## Mus musculus Allc, Probable inactive allantoicase

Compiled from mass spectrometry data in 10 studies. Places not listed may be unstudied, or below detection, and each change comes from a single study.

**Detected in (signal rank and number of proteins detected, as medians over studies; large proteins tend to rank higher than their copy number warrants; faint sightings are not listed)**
  testis	#1000 of 4000 (6 studies, 810 to 2200)
  round spermatids	#2600 of 6100 (2 studies, 1700 to 3600)
  sperm	#2900 of 4200 (1 study)

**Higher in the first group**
  sorted male germ cells from mouse testis; round spermatids vs late diplotene spermatocytes: quantified only in Round spermatids (n=3)
  sorted male germ cells from mouse testis; zygotene vs leptotene spermatocytes: quantified only in Zygotene (n=3)

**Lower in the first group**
  testis of 11-month-old male mice; human aromatase overexpression (AROM+) vs wild type: 2.9× (n=3)
  testis of six-week-old male C57 mice; NHWD870 (4 mg/kg, 3 weeks) vs untreated: 1.9× (n=3)